Effect of the daf-2(e1370) insulin receptor mutation on the DAF-16/FOXO proximity proteome in C. elegans

DAF-16, the C. elegans FOXO transcription factor, is held in the cytoplasm by insulin/IGF-1 signalling from the DAF-2 receptor and moves to the nucleus when that signalling falls. Endogenous DAF-16 fused to the TurboID biotin ligase was used to biotinylate nearby proteins in living worms. Streptavidin pull-downs from daf-2(e1370) reduction-of-function mutants were compared with those from a wild-type background, with animals in both grown well fed at room temperature.

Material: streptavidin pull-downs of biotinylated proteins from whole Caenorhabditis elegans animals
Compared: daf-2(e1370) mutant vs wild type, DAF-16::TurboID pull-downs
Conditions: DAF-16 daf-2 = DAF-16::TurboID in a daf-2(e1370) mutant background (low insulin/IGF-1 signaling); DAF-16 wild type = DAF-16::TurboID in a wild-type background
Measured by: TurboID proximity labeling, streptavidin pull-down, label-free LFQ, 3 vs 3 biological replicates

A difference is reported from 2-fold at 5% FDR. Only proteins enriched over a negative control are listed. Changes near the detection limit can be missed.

Of 3495 proteins tested, 153 were higher and 17 lower in “DAF-16 daf-2” than in “DAF-16 wild type”.

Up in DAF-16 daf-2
gene,accession,name,fold
madf-11,O45133,MADF domain-containing protein,36-fold
xpc-1,Q9N4C3,XPC (Xeroderma Pigmentosum group C) DNA repair gene homolog,22-fold
zfh-2,V6CLN5,Zinc Finger and Homeobox,22-fold
pbrm-1,G5EEY5,HMG box domain-containing protein,18-fold
set-26,Q9U263,Histone-lysine N-methyltransferase set-26,17-fold
dpff-1,Q09477,Zinc finger protein dpff-1,17-fold
sop-3,Q9N4G4,Mediator of RNA polymerase II transcription subunit 1.1,12-fold
taf-3,E9P861,PHD-type domain-containing protein,11-fold
btf-1,G5EF07,BTAF (TBP-associated factor) homolog,9.9-fold
spat-3,H2KYH3,E3 ubiquitin-protein ligase RING2 homolog spat-3,9.8-fold
CELE_F45D11.15,G5EFS5,B30.2/SPRY domain-containing protein,9.7-fold
swsn-3,Q9BL39,HMG box domain-containing protein,8.7-fold
mel-28,Q18508,Protein mel-28,8.3-fold
CELE_ZK973.1,Q9N4L5,S1 motif domain-containing protein,8.2-fold
nasp-1,Q17886,Protein NASP homolog 1,8-fold
ceh-100,Q7K714,C. Elegans Homeobox,7.7-fold
nurf-1,Q6BER5,Nucleosome-remodeling factor subunit NURF301-like,7.7-fold
nfi-1,Q5H9N3,Nuclear factor I family protein,7.4-fold
picd-1,A0A0K3AUI7,Pry-1 Interacting and CABIN1 Domain containing,7.3-fold
crn-3,G5EBX6,Exosome complex component 10 homolog,7.2-fold
CELE_F59E12.9,O01900,TFIIS central domain-containing protein,6.8-fold
fcp-1,Q95QG8,RNA polymerase II subunit A C-terminal domain phosphatase,6.8-fold
C17E4.6,Q93230,Vacuolar protein sorting-associated protein 72 homolog,6.7-fold
cwf-19L2,Q10946,CWF19-like protein 2 homolog,6.5-fold
swsn-1,H8ESF3,SANT domain-containing protein,6.4-fold
mcd-1,B7FAS0,Modifier of cell death,6.4-fold
mdt-26,H2KYV0,TFIIS N-terminal domain-containing protein,6.4-fold
CELE_Y39A3CL.7,Q965X1,Uncharacterized protein,6.1-fold
snpc-1.1,Q17694,SNAPc (Small Nuclear RNA Activating Complex) homolog,6.1-fold
prp-6,Q9GRZ2,Pre-mRNA-processing factor 6,6-fold
CELE_T05A12.3,Q9GYK8,Protein SPT2 homolog,5.9-fold
attf-2,O17406,AT hook Transcription Factor family,5.9-fold
swsn-7,Q09441,SWI/SNF chromatin remodeling complex subunit swsn-7,5.9-fold
lin-40,O61907,DIOX_N domain-containing protein,5.8-fold
hrpu-1,B9WRU1,B30.2/SPRY domain-containing protein,5.8-fold
CELE_Y53G8AR.6,Q9N3G0,SAP domain-containing protein,5.7-fold
bud-13,P30640,BUD13 homolog,5.7-fold
mab-10,Q22002,NAB transcription cofactor mab-10,5.6-fold
hmg-1.2,Q09390,High mobility group protein 1.2,5.5-fold
drap-1,Q20237,CBFD_NFYB_HMF domain-containing protein,5.5-fold
stip-1,Q17784,Septin and tuftelin-interacting protein 1 homolog,5.5-fold
TFIIE-beta,G5EG47,Transcription initiation factor IIE subunit beta,5.5-fold
gkow-1,Q21924,G-patch domain and KOW motifs-containing protein homolog 1,5.5-fold
cids-2,A5Z2V1,CID domain-containing protein,5.5-fold
etr-1,A0A0K3AUP0,RRM domain-containing protein,5.4-fold
prp-3,Q21486,Yeast PRP (Splicing factor) related,5.4-fold
lido-15,Q9TZ87,LIn-8 Domain containing,5.4-fold
xrn-2,Q9U299,5'-3' exoribonuclease 2 homolog,5.4-fold
lin-35,G5EDT1,Retinoblastoma-like protein homolog lin-35,5.4-fold
CELE_Y77E11A.7,U4PEX3,"Dynein heavy chain 1, axonemal",5.3-fold
ZK632.2,P34648,Uncharacterized protein ZK632.2,5.3-fold
efl-1,G5EF11,E2F_TDP domain-containing protein,5.2-fold
mog-1,P34498,Probable pre-mRNA-splicing factor ATP-dependent RNA helicase mog-1,5-fold
crh-1,Q9U2I0,CREB homolog crh-1,5-fold
chd-7,O61845,Chromodomain and Helicase Domain protein,5-fold
rbm-12,Q9U304,RNA Binding Motif protein homolog,5-fold
mep-1,Q21502,MOG interacting and ectopic P-granules protein 1,4.9-fold
prp-21,G5ECL3,Pre-RNA processing 21,4.9-fold
npp-21,A0A486WX27,Nuclear Pore complex Protein,4.9-fold
CELE_Y71H2B.2,Q9N4E8,Phosphorylated adapter RNA export protein,4.9-fold
swsn-9,Q17581,Bromo domain-containing protein,4.8-fold
CELE_F01F1.11,Q19090,PAP-associated domain-containing protein,4.8-fold
nhr-47,Q17370,Nuclear hormone receptor family member nhr-47,4.8-fold
gei-4,H2L0F6,GEX Interacting protein,4.7-fold
teg-1,Q9NAH3,Tumorous Enhancer of Glp-1(Gf),4.7-fold
saeg-1,Q20733,Suppressor of activated egl-4 protein 1,4.7-fold
asd-2,G5EFF1,RNA-binding protein asd-2,4.7-fold
nol-14,Q9N3Q9,NucleOLar protein,4.6-fold
ekl-4,A8XQE0,DNA methyltransferase 1-associated protein 1,4.6-fold
mig-38,A6ZJ71,Abnormal cell migration protein 38,4.6-fold
ess-2,P34420,Splicing factor ESS-2,4.6-fold
sumv-1,P46582,Protein sumv-1,4.6-fold
sfa-1,G5EF97,Branchpoint-bridging protein,4.5-fold
smc-4,Q20060,Structural maintenance of chromosomes protein 4,4.5-fold
npp-16,Q7K6X4,Nuclear pore complex protein npp-16,4.3-fold
fust-1,Q18265,FUS/TLS RNA binding protein homolog,4.3-fold
mog-5,Q09530,Probable pre-mRNA-splicing factor ATP-dependent RNA helicase mog-5,4.3-fold
wbp-4,Q9XUY1,U1-type domain-containing protein,4.2-fold
CELE_Y48E1C.1,G5EC81,Centromere protein S,4.2-fold
npp-7,P91457,Nuclear Pore complex Protein,4.2-fold
cus-2,Q9BL57,17S U2 SnRNP complex component HTATSF1,4.2-fold
dcp-66,G5ED89,Transcription factor dcp-66,4.2-fold
R05G6.4,Q21755,Nitric oxide synthase-interacting protein homolog,4.2-fold
mdt-15,Q21955,Mediator of RNA polymerase II transcription subunit 15,4.2-fold
ddx-23,Q95QN2,RNA helicase,4.1-fold
ssl-1,Q9NEL2,Helicase ssl-1,4.1-fold
ssb-1,O01806,Sjogren Syndrome antigen B homolog,4.1-fold
nhr-45,Q19496,Nuclear Hormone Receptor family,4.1-fold
sart-1,O01524,SNU (Yeast Small NUclear ribonucleoprotein associated) homolog,4.1-fold
him-18,Q22145,High Incidence of Males (Increased X chromosome loss),4.1-fold
tcer-1,Q95PX7,WW domain-containing protein,4-fold
rskn-2,Q18846,Putative ribosomal protein S6 kinase alpha-2,4-fold
hcf-1,G5EC23,Host cell factor homolog hcf-1,4-fold
ulp-2,Q23238,Ubiquitin-like protease 2,4-fold
tag-65,G5ED97,SR-related CTD associated factor 6,4-fold
sluh-7,Q21278,Pre-mRNA-splicing factor SLU7,4-fold
kup-1,P34705,Protein kup-1,3.9-fold
ctnb-1,P91401,DUF1716 domain-containing protein,3.9-fold
rad-54,G5EEN6,DNA repair and recombination protein RAD54-like,3.9-fold
T27F2.1,Q22836,Uncharacterized protein T27F2.1,3.9-fold
CELE_F54C9.9,Q20760,Protein KRI1 homolog,3.9-fold
ddx-46,Q965K2,RNA helicase,3.7-fold
rsr-2,Q9U213,SRRM2 protein homolog rsr-2,3.7-fold
CELE_F08F8.9,Q95ZV9,Uncharacterized protein,3.7-fold
mdf-1,G5EFM0,MAD (Yeast Mitosis arrest DeFicient) related,3.6-fold
dpl-1,Q22703,Transcription factor dpl-1,3.6-fold
sna-1,O45149,Small Nuclear RNA (snRNA) Associated protein,3.6-fold
CELE_K07F5.14,Q21298,NUC153 domain-containing protein,3.5-fold
rbm-34,Q95QL3,RNA Binding Motif protein homolog,3.5-fold
CELE_Y79H2A.3,Q9U1R8,C2H2-type domain-containing protein,3.4-fold
CELE_T24B8.7,G5EG81,Ubiquitin carboxyl-terminal hydrolase,3.4-fold
swsn-4,G5EF53,SWI/SNF chromatin remodeling complex core catalytic subunit swsn-4,3.4-fold
gtf-2f2,Q8MYM8,General transcription factor IIF subunit 2,3.4-fold
C32D5.10,Q09268,Uncharacterized RING finger protein C32D5.10,3.4-fold
cep-1,Q20646,Transcription factor cep-1,3.4-fold
rbm-39,Q9N368,RNA Binding Motif protein homolog,3.3-fold
pqn-70,Q7JLH5,Prion-like-(Q/N-rich)-domain-bearing protein,3.3-fold
CELE_F43G9.12,G5ECH1,GCFC domain-containing protein,3.3-fold
hmg-12,G5EDQ2,High mobility group protein hmg-12,3.3-fold
CELE_F27C1.6,P91280,Small-subunit processome,3.3-fold
mog-2,Q9BLB6,Probable U2 small nuclear ribonucleoprotein A',3.3-fold
snu-23,P34670,Putative zinc finger matrin-type protein snu-23,3.3-fold
sftb-1,G5EEQ8,SF3b1 domain-containing protein,3.2-fold
C48B6.2,O01513,U3 small nucleolar ribonucleoprotein protein imp3,3.2-fold
ccdc-12,Q95XJ1,CCDC (Human Coiled Coil Domain Containing) homolog,3.2-fold
aatf-1,Q9GUM5,AATF homolog,3.2-fold
hda-1,O17695,Histone deacetylase 1,3.2-fold
top-2,Q23670,DNA topoisomerase 2 top-2,3.2-fold
rbm-26,A0A2K5ATS7,C3H1-type domain-containing protein,3.2-fold
cdc-5l,G5EFC4,Cell Division Cycle related,3.2-fold
cec-7,Q9XWW0,C.Elegans Chromodomain protein,3-fold
CELE_T01B7.5,Q22046,Sas10 domain-containing protein,3-fold
C18A3.3,Q09958,Probable rRNA-processing protein EBP2 homolog,3-fold
egl-44,Q19849,Transcription enhancer factor-like protein egl-44,3-fold
nucl-1,O45181,Nucleolin homolog 1,2.9-fold
ran-5,Q21961,RanBD1 domain-containing protein,2.9-fold
suf-1,Q19866,Suf domain-containing protein,2.8-fold
fos-1,G5ECG2,Transcription factor fos-1,2.8-fold
let-418,G5EBZ4,Protein let-418,2.8-fold
trm-2a,Q9N5L0,RRM domain-containing protein,2.8-fold
mfap-1,Q93712,Microfibrillar-associated protein 1,2.8-fold
miz-1,Q21970,SP-RING-type domain-containing protein,2.8-fold
garr-1,Q9TYK1,Probable H/ACA ribonucleoprotein complex subunit 1-like protein,2.7-fold
CELE_Y66D12A.9,Q95PZ7,Proteasome activator complex subunit 3,2.6-fold
npp-4,Q9XWK3,Nuclear Pore complex Protein,2.6-fold
dis-3,Q17632,Probable exosome complex exonuclease RRP44,2.5-fold
nhr-1,Q21878,Nuclear hormone receptor family member nhr-1,2.4-fold
sna-2,Q94050,Small Nuclear RNA (snRNA) Associated protein,2.4-fold
CELE_F58B3.4,Q20969,NUC153 domain-containing protein,2.3-fold
swsn-2.2,O02101,SWI/SNF chromatin-remodeling accessory subunit 2,2.3-fold
lpd-6,O44991,Brix domain-containing protein,2.2-fold
C30G12.2,Q09486,"DeHydrogenases, Short chain",2.1-fold
gei-13,P34478,Gex-3-interacting protein 13,2.1-fold

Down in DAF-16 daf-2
gene_name,accession,protein_name,fold
CELE_F07B7.2,G5ECF6,Retrotransposon protein,13-fold
C07A12.7,Q95QX5,GAT domain-containing protein,9-fold
unc-104,P23678,Kinesin-like protein unc-104,8.7-fold
par-1,Q9TW45,Serine/threonine-protein kinase par-1,8.2-fold
dys-1,Q9TW65,Dystrophin-1,5.2-fold
C45B2.6,Q95YD2,Phospholipase A(2),4.3-fold
4R79.2,Q9XXA4,Ras-related protein Rab-44,4-fold
apg-1,Q8WQB3,AP-1 complex subunit gamma,3.9-fold
ifta-1,Q18859,WD_REPEATS_REGION domain-containing protein,3.3-fold
unc-44,Q17490,AO66 ankyrin,3-fold
C11E4.6,Q93203,ANK_REP_REGION domain-containing protein,3-fold
CELE_K04F10.3,O44769,Endoplasmic reticulum-like protein,2.9-fold
phb-1,Q9BKU4,Mitochondrial prohibitin complex protein 1,2.8-fold
unc-68,A0A2C9C3E8,Ryanodine receptor,2.8-fold
magu-3,P91182,Guanylate kinase-like domain-containing protein,2.7-fold
sql-1,D0Z5P0,Suppressor of gpa-3QL dye-filling defect,2.4-fold
CELE_H03A11.2,G5EFE3,NLPC_P60 domain-containing protein,2.1-fold

Proteins captured more strongly in daf-2 mutants are dominated by nuclear factors. These include chromatin remodelers (PBRM-1, SWSN-1, SWSN-3, NURF-1), general transcription and Mediator components (TAF-3, BTF-1, SOP-3, MDT-26), the DNA repair protein XPC-1 and the zinc finger/homeobox protein ZFH-2. Proteins labelled less in the mutant include the PAR-1/MARK kinase and cytoplasmic or membrane-associated proteins such as the kinesin UNC-104, ankyrin UNC-44 and the ryanodine receptor UNC-68. Much of this pattern can reflect DAF-16 relocating from cytoplasm to nucleus, rather than new binding partners.